## SSHG_04657 Histidine kinase, Streptomyces albus

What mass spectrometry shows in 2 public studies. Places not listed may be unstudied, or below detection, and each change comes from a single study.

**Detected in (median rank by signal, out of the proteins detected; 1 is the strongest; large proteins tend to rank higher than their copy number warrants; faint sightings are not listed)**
* cultured cells [#810 of 1800 (2 studies, 370 to 1200)]

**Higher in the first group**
* Streptomyces albus cultures grown in test tubes for 1 day; 1 copy of CYP119 vs control strain without CYP119: 1.9-fold (n=6)
* Streptomyces albus cultures grown in test tubes for 1 day; 3 copies of CYP119 vs control strain without CYP119: 1.9-fold (n=6)